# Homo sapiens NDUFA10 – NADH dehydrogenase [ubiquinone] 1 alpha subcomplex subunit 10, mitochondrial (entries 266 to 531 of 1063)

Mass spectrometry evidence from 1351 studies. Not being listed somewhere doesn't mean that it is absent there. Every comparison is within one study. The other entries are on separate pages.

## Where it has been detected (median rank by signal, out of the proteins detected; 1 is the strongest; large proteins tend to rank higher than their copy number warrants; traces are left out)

lymphoblastoid cells [rank 1100 of 3600 (2 studies, 850 to 1300)]
astrocytes (Homo sapiens with Severe acute respiratory syndrome coronavirus 2) [rank 1300 of 5600 (1 study)]
Calu-3 cells [rank 1500 of 7400 (2 studies, 1500 to 1600)]
iPSC-derived microglia [rank 1200 of 4800 (4 studies, 770 to 1500)]
SW480 cells [rank 1500 of 6700 (8 studies, middle half 1400 to 1700)]
myotubes [rank 1100 of 3700 (2 studies, 940 to 1200)]
nasal mucosa [rank 1100 of 4000 (1 study)]
thrombus [rank 860 of 2300 (1 study)]
NCI-H660 cells [rank 1700 of 9500 (1 study)]
intestinal organoid monolayers (Homo sapiens with microbial community) [rank 1400 of 6300 (1 study)]
OVSAHO cells [rank 1300 of 5000 (1 study)]
SIG-M5 cells [rank 1400 of 5800 (1 study)]
enteroids [rank 1400 of 6300 (1 study)]
HaCaT cells (Homo sapiens with Human alphaherpesvirus 1) [rank 1400 of 5800 (1 study)]
OV81.2 cells [rank 1500 of 7200 (1 study)]
HT-29 cells [rank 1500 of 7100 (6 studies, 360 to 1900)]
HEK293 cells [rank 1400 of 6000 (47 studies, middle half 1100 to 1900)]
iPSC-derived neural cells [rank 1700 of 8300 (1 study)]
Huh7 cells [rank 1600 of 7300 (10 studies, middle half 1300 to 2000)]
pericytes (Homo sapiens with Human immunodeficiency virus 1 with Severe acute respiratory syndrome coronavirus 2) [rank 1500 of 6500 (1 study)]
monocyte-derived mature dendritic cells [rank 1100 of 3900 (1 study)]
colorectal adenoma [rank 1300 of 5200 (2 studies, 1200 to 1400)]
SK-MEL-28 cells [rank 1500 of 7000 (2 studies, 1300 to 1700)]
paraganglioma [rank 1100 of 3500 (1 study)]
skin-derived mast cells [rank 1200 of 4100 (1 study)]
adipose-derived stem cells [rank 1000 of 3100 (1 study)]
pericytes (Homo sapiens with Severe acute respiratory syndrome coronavirus 2) [rank 1500 of 6500 (1 study)]
HD-MB03 cells [rank 1200 of 4300 (2 studies, 1200 to 1300)]
SNU-C5 cells (Homo sapiens with Escherichia coli) [rank 1800 of 9100 (1 study)]
colon [rank 1200 of 4300 (8 studies, middle half 930 to 1500)]
HUVEC-CS cells [rank 1400 of 5900 (1 study)]
double-positive cells [rank 1400 of 5800 (1 study)]
Calu-3 cells (Homo sapiens with Severe acute respiratory syndrome coronavirus 2) [rank 1600 of 7400 (4 studies, 1400 to 1900)]
PNT1A cells [rank 1400 of 5300 (1 study)]
Ishikawa cells [rank 1400 of 5400 (2 studies, 1100 to 1600)]
CD4+ T cells [rank 1300 of 5200 (4 studies, 600 to 1600)]
SCC13 cells [rank 1200 of 4400 (1 study)]
Panc-1 cells [rank 1500 of 6600 (5 studies, 970 to 1800)]
adipocytes [rank 1100 of 3700 (2 studies, 740 to 1500)]
SNU-423 cells [rank 1500 of 6600 (1 study)]
HEK293 Flp-In cells [rank 1700 of 8400 (1 study)]
RKO cells [rank 1400 of 5600 (8 studies, middle half 1100 to 1600)]
EOL-1 cells [rank 1400 of 5900 (1 study)]
Expi293F cells [rank 1100 of 3400 (1 study)]
LNCaP cells [rank 1300 of 5000 (8 studies, middle half 1100 to 1700)]
HCT116 cells [rank 1400 of 5400 (32 studies, middle half 1200 to 1500)]
C-28/I2 cells [rank 1200 of 3800 (1 study)]
colorectal tumor [rank 1400 of 5100 (4 studies, 1200 to 1700)]
KG-1 cells [rank 1500 of 6000 (1 study)]
NUGC cells [rank 900 of 2200 (1 study)]
regulatory T cells [rank 1100 of 3100 (1 study)]
RC-K8 cells [rank 1700 of 7800 (1 study)]
T-ALL cells [rank 1300 of 4800 (2 studies, 1200 to 1500)]
iPSC-derived astrocytes [rank 1600 of 6800 (4 studies, 880 to 2500)]
MCF7-TR cells [rank 1100 of 3100 (1 study)]
fibroblasts [rank 1400 of 5700 (6 studies, 910 to 1900)]
urinary bladder [rank 1300 of 4600 (1 study)]
OMM2.3 cells [rank 1100 of 3300 (1 study)]
CD8+ T cells [rank 930 of 2400 (2 studies, 650 to 1200)]
Huh7 cells (Homo sapiens with SARS coronavirus) [rank 1500 of 6500 (1 study)]
HCT-15 cells [rank 1500 of 5900 (2 studies, 410 to 2500)]
glioblastoma tumor [rank 1100 of 3100 (1 study)]
KGN cells [rank 1200 of 4100 (3 studies, 1200 to 2000)]
sperm [rank 1200 of 4000 (7 studies, 640 to 1700)]
telencephalic organoids [rank 1500 of 5900 (1 study)]
GAMG cells [rank 1600 of 7000 (2 studies, 1000 to 2300)]
nasal epithelium ALI culture [rank 1300 of 4300 (1 study)]
92-1 cells [rank 1100 of 2900 (1 study)]
nasal epithelium ALI culture (Homo sapiens with Severe acute respiratory syndrome coronavirus 2) [rank 1300 of 4300 (1 study)]
SNU-C5 cells [rank 1800 of 8000 (1 study)]
patient-derived tumoroids [rank 1600 of 6600 (1 study)]
A2780 cells [rank 1700 of 7300 (3 studies, 1300 to 2300)]
duodenum [rank 760 of 1500 (1 study)]
visceral adipose tissue [rank 960 of 2400 (2 studies, 840 to 1100)]
HPAC cells [rank 1500 of 6100 (1 study)]
olfactory neuroepithelial cells [rank 1100 of 2900 (1 study)]
SEM cells [rank 1800 of 8100 (1 study)]
OPM-2 cells [rank 1800 of 8100 (1 study)]
MNT-1 cells [rank 1500 of 5800 (2 studies)]
urothelial tumoroids [rank 1200 of 3800 (1 study)]
RD cells [rank 1700 of 7700 (2 studies, 1300 to 2200)]
PeTa cells [rank 1200 of 3700 (1 study)]
PC-3 cells [rank 1500 of 5800 (10 studies, middle half 1200 to 1700)]
A375 cells [rank 1500 of 6000 (13 studies, middle half 1400 to 1800)]
conventional CD4+ T cells [rank 1100 of 3000 (1 study)]
placental villi [rank 1100 of 3200 (1 study)]
HFFF2 cells [rank 1600 of 6700 (1 study)]
HAP1 cells [rank 1700 of 7000 (12 studies, middle half 1400 to 2000)]
dermal lymphatic endothelial cells [rank 1400 of 4600 (1 study)]
trophectoderm stem cells [rank 1100 of 3000 (1 study)]
epidermal keratinocytes [rank 1200 of 3400 (2 studies)]
CHLA-266 cells [rank 1000 of 2700 (1 study)]
appendix [rank 900 of 2000 (1 study)]
bone marrow mesenchymal stromal cells [rank 1400 of 4800 (2 studies, 1100 to 1700)]
neuroepithelial stem cells [rank 1100 of 3200 (1 study)]
high-grade glioma [rank 1200 of 3500 (2 studies, 990 to 1400)]
LUHMES cells [rank 1400 of 4700 (2 studies, 1300 to 1500)]
SK-MEL-147 cells [rank 1800 of 8000 (1 study)]
A673 cells [rank 1600 of 5900 (2 studies, 1400 to 1700)]
Hep3B2.1-7 cells [rank 1600 of 6600 (1 study)]
limbal epithelial stem cells [rank 1300 of 4100 (1 study)]
MCF-7 cells [rank 1400 of 5000 (27 studies, middle half 1200 to 1600)]
low-density neutrophils [rank 1200 of 3200 (1 study)]
iPSC-derived macrophages [rank 1400 of 4500 (4 studies, 1100 to 1500)]
A431 cells [rank 1600 of 6200 (4 studies, 870 to 2500)]
H1299 cells [rank 1700 of 7300 (3 studies, 600 to 2200)]
C3A cells [rank 1200 of 3400 (1 study)]
H460 cells [rank 1400 of 4800 (2 studies, 1300 to 1500)]
induced pluripotent stem cells [rank 1700 of 7200 (19 studies, middle half 1400 to 2100)]
THP-1 cells (Homo sapiens with Semliki Forest virus) [rank 1400 of 4900 (1 study)]
intestine [rank 1000 of 2600 (1 study)]
induced regulatory T cells [rank 1200 of 3500 (1 study)]
K562 cells [rank 1600 of 6100 (21 studies, middle half 1400 to 1900)]
1321N1 cells [rank 2100 of 11000 (1 study)]
placental villi (Homo sapiens with Zika virus) [rank 1200 of 3200 (1 study)]
urothelial tumor cells [rank 1300 of 3700 (1 study)]
gingival fibroblasts (Homo sapiens with Human alphaherpesvirus 1) [rank 1500 of 5200 (1 study)]
keratinocytes [rank 1300 of 4100 (6 studies, 960 to 1900)]
KG-1a cells [rank 1600 of 6000 (1 study)]
renal proximal tubular epithelial cells [rank 1800 of 7500 (1 study)]
naive B cells [rank 1200 of 3300 (2 studies, 860 to 1500)]
colorectal cancer organoids [rank 1700 of 6200 (3 studies, 1600 to 1700)]
osteoblasts [rank 1800 of 7100 (1 study)]
HaCaT cells [rank 1500 of 4900 (6 studies, 840 to 1700)]
liver sinusoidal endothelial cells [rank 1700 of 6800 (1 study)]
NCI-H292 cells [rank 1600 of 6000 (1 study)]
dermal fibroblasts [rank 1500 of 5300 (10 studies, middle half 1300 to 1900)]
AC16 cells [rank 1700 of 6500 (2 studies)]
THP-1 macrophages [rank 1500 of 4900 (7 studies, 870 to 2100)]
hepatic stellate cells [rank 1700 of 6400 (1 study)]
T47D cells [rank 1400 of 4300 (8 studies, middle half 1100 to 1900)]
cultured cancer cells [rank 1900 of 8300 (1 study)]
ascending colon [rank 1000 of 2300 (1 study)]
renal proximal tubular epithelial cells (Homo sapiens with BK polyomavirus) [rank 1800 of 7500 (1 study)]
TIG-3 cells [rank 1700 of 6700 (1 study)]
pluripotent stem cells [rank 1600 of 5600 (1 study)]
Ramos cells [rank 1400 of 4500 (5 studies, 920 to 2400)]
giant cell tumor of bone cells [rank 1800 of 7000 (1 study)]
GP2d cells [rank 1700 of 6200 (1 study)]
HFF-1 cells (Homo sapiens with Monkeypox virus) [rank 1200 of 3000 (1 study)]
glioblastoma stem cells [rank 1200 of 2900 (2 studies, 1100 to 1200)]
bone marrow leukemic blasts [rank 990 of 2200 (1 study)]
PLB-985 cells [rank 1600 of 5900 (1 study)]
MIA PaCa-2 cells [rank 1600 of 5600 (10 studies, middle half 1500 to 2000)]
THP-1 cells [rank 1500 of 4800 (17 studies, middle half 1500 to 1800)]
brain microvascular endothelial cells [rank 1500 of 4900 (5 studies, 1200 to 1600)]
MM.1S cells [rank 1600 of 5600 (8 studies, middle half 1500 to 1900)]
epidermis of skin equivalent [rank 1300 of 3700 (1 study)]
metastatic pancreatic ductal adenocarcinoma tumor [rank 1800 of 7000 (1 study)]
fibroblasts (Homo sapiens with human cytomegalovirus) [rank 1800 of 6600 (1 study)]
NBL-S cells [rank 1300 of 3900 (1 study)]
glomeruli [rank 1400 of 4000 (2 studies, 1300 to 1400)]
U251 cells [rank 1600 of 5400 (3 studies, 980 to 1600)]
T cells [rank 1300 of 3900 (6 studies, 820 to 1500)]
glioblastoma cells [rank 1500 of 5000 (6 studies, 1200 to 1800)]
trophoblast stem cells [rank 1600 of 5200 (2 studies, 1300 to 1800)]
OCI-AML5 cells [rank 1700 of 5900 (1 study)]
pancreatic neuroendocrine neoplasm [rank 1800 of 7000 (1 study)]
MUTZ-3 cells [rank 1400 of 4200 (1 study)]
NB4 cells [rank 1500 of 4900 (2 studies, 1400 to 1700)]
KM12 cells [rank 1600 of 5500 (2 studies, 1500 to 1700)]
SaOS-2 cells [rank 1800 of 7000 (1 study)]
HFFF2 cells (Homo sapiens with Human betaherpesvirus 5) [rank 1800 of 6800 (1 study)]
WM239A cells [rank 1900 of 7200 (1 study)]
22Rv1 cells [rank 1600 of 5100 (8 studies, middle half 1400 to 1800)]
NCI-H23 cells [rank 1700 of 6100 (2 studies, 940 to 2500)]
SD-1 cells [rank 1700 of 5700 (1 study)]
HEK293T cells [rank 1600 of 5400 (41 studies, middle half 1500 to 2000)]
T2 cells [rank 1500 of 4700 (1 study)]
SK-N-BE(2)-C cells [rank 1500 of 4700 (1 study)]
hTERT-BJ-5ta fibroblasts [rank 1100 of 2300 (1 study)]
ReN-derived astrocytes [rank 1100 of 2300 (1 study)]
BT-549 cells [rank 1700 of 5900 (4 studies, 980 to 2800)]
293T cells [rank 1600 of 5400 (2 studies, 1100 to 2100)]
UM-UC-3 cells [rank 1400 of 4100 (2 studies, 1300 to 1600)]
umbilical vein endothelial cells [rank 1700 of 5600 (4 studies, 1400 to 1800)]
SKOV3-IP1 cells [rank 1800 of 6300 (1 study)]
U2OS cells [rank 1600 of 5000 (19 studies, middle half 1300 to 2000)]
iPSC-derived podocytes [rank 1300 of 3400 (1 study)]
tumor [rank 1800 of 6200 (1 study)]
monocyte-derived macrophages [rank 1500 of 4300 (9 studies, middle half 1100 to 1600)]
embryonic stem cells [rank 1900 of 7100 (6 studies, 1400 to 3900)]
Huh7 xenograft tumor (Homo sapiens with Mus musculus) [rank 1500 of 4400 (1 study)]
OCI-AML3 cells [rank 1600 of 5100 (2 studies, 1500 to 1800)]
DU145 cells [rank 1800 of 6200 (2 studies, 1400 to 2200)]
SK-N-SH cells [rank 1300 of 3300 (1 study)]
HFF-1 cells [rank 1600 of 4700 (4 studies, 1100 to 2100)]
lung tumor [rank 1600 of 4700 (5 studies, 1100 to 2400)]
SeAx cells [rank 1300 of 3500 (1 study)]
fibroblasts (Homo sapiens with Murine respirovirus) [rank 2000 of 7300 (1 study)]
cultured adipocytes [rank 1800 of 6000 (1 study)]
cancer cell lines [rank 1900 of 6900 (2 studies, 1300 to 2500)]
SK-N-BE(2) cells [rank 1800 of 6600 (2 studies, 1800 to 1900)]
Hs 578T cells [rank 1700 of 5600 (2 studies, 1200 to 2200)]
T24 cells [rank 1700 of 5700 (3 studies, 1300 to 2200)]
OCI-Ly1 cells [rank 2000 of 7900 (1 study)]
iPSC-derived endothelial cells [rank 1900 of 6700 (1 study)]
OE19 cells [rank 1300 of 3200 (1 study)]
coronary artery endothelial cells [rank 1400 of 3900 (4 studies, 1200 to 1700)]
skull [rank 1500 of 4200 (2 studies, 1000 to 1900)]
cardiac fibroblasts [rank 1300 of 3200 (2 studies, 1100 to 1500)]
pancreatic tumor epithelium [rank 1300 of 3200 (1 study)]
RPTEC/TERT1 cells [rank 1500 of 4000 (1 study)]
placenta [rank 1200 of 2500 (1 study)]
terminal ileum [rank 900 of 1500 (1 study)]
osteosarcoma cells [rank 2000 of 7100 (1 study)]
NIH:OVCAR-3 cells [rank 1600 of 4900 (1 study)]
patient-derived glioblastoma cells [rank 1500 of 4100 (1 study)]
HFFF-TERT fibroblasts (Homo sapiens with Human betaherpesvirus 5) [rank 2000 of 7000 (2 studies, 1700 to 2200)]
induced hepatocytes [rank 1800 of 5900 (1 study)]
breast [rank 1800 of 5900 (3 studies, 1100 to 2100)]
endothelial cells [rank 1500 of 4300 (1 study)]
SKM-1 cells [rank 1800 of 6000 (1 study)]
AGS cells [rank 1700 of 5300 (3 studies, 1400 to 2000)]
HCC1937 cells [rank 1500 of 4100 (1 study)]
Ewing sarcoma xenograft tumors (Homo sapiens with Mus musculus) [rank 1800 of 5600 (1 study)]
MelJuSo cells [rank 1700 of 5000 (2 studies, 1300 to 2100)]
pleura [rank 1800 of 5500 (1 study)]
intrahepatic cholangiocarcinoma cell lines [rank 1200 of 2700 (1 study)]
NCI-H1975 cells [rank 1700 of 5500 (2 studies, 1700 to 1800)]
CaOV3 cells [rank 1700 of 5000 (1 study)]
pancreatic tumor [rank 1700 of 5100 (4 studies, 1200 to 1800)]
lentoid bodies [rank 2200 of 8700 (1 study)]
HLE-B3 cells [rank 1600 of 4600 (1 study)]
SK-OV-3 cells [rank 1600 of 4400 (4 studies, 940 to 2500)]
platelets [rank 1400 of 3500 (5 studies, 1100 to 2100)]
skeletal muscle myotubes [rank 1400 of 3400 (2 studies, 1200 to 1600)]
lung [rank 1500 of 4000 (8 studies, middle half 1400 to 1900)]
ovarian clear cell carcinoma cells [rank 1900 of 6100 (1 study)]
SF188 cells [rank 1300 of 2800 (1 study)]
glomerulus [rank 1300 of 2900 (2 studies)]
T-REx-293 cells [rank 2000 of 7100 (2 studies, 1900 to 2100)]
OE33 cells [rank 1600 of 4600 (2 studies, 1500 to 1700)]
LM3 cells [rank 1800 of 5300 (1 study)]
hTERT RPE-1 cells [rank 2100 of 7100 (3 studies, 1600 to 2100)]
iPSC-derived neural stem cells (Homo sapiens with Zika virus) [rank 950 of 1500 (1 study)]
SU-DIPGXIII cells [rank 1300 of 2600 (1 study)]
HFE145 cells [rank 1200 of 2400 (1 study)]
NALM-6 cells [rank 2200 of 8100 (1 study)]
thyroid [rank 1200 of 2200 (1 study)]
stem cell-derived cerebral organoids [rank 1800 of 5600 (1 study)]
Kasumi-1 cells [rank 1900 of 5900 (1 study)]
Jurkat cells [rank 1900 of 5900 (18 studies, middle half 1500 to 2600)]
pancreatic β-like cell spheroids [rank 1200 of 2400 (1 study)]
oral squamous cell carcinoma [rank 1700 of 4600 (1 study)]
SET-2 cells [rank 1900 of 5900 (1 study)]
HSMM-C3 cells [rank 1600 of 4100 (1 study)]
RT-112 cells [rank 1300 of 2600 (2 studies, 940 to 1600)]
293T cells (Homo sapiens with Severe acute respiratory syndrome coronavirus 2) [rank 2200 of 7600 (1 study)]
synovial fibroblasts [rank 1900 of 6000 (1 study)]
activated CD4+ T cells [rank 1500 of 3400 (1 study)]
tonsil [rank 1800 of 5000 (1 study)]
epidermis [rank 1300 of 2600 (1 study)]
internal thoracic artery endothelial cells [rank 1400 of 3000 (1 study)]
ME-1 cells [rank 1900 of 5800 (1 study)]
HFF-1 cells (Homo sapiens with Human betaherpesvirus 5) [rank 1800 of 5100 (1 study)]
iPS cells [rank 1600 of 3800 (4 studies, 1200 to 2000)]
MDA-MB-415 cells [rank 1600 of 4000 (1 study)]
OECM-1 cells [rank 2100 of 6700 (1 study)]
CD3+ T cells [rank 1400 of 3100 (1 study)]
N/TERT keratinocytes [rank 1700 of 4700 (1 study)]
ES-2 cells [rank 1800 of 4800 (1 study)]
Huh7 cells (Homo sapiens with MERS coronavirus) [rank 2100 of 6900 (1 study)]
foreskin fibroblasts [rank 1400 of 3000 (3 studies, 1200 to 2300)]
placenta barrier model [rank 2100 of 7000 (1 study)]
SK-N-SH cells (Homo sapiens with Severe acute respiratory syndrome coronavirus 2) [rank 1700 of 4600 (1 study)]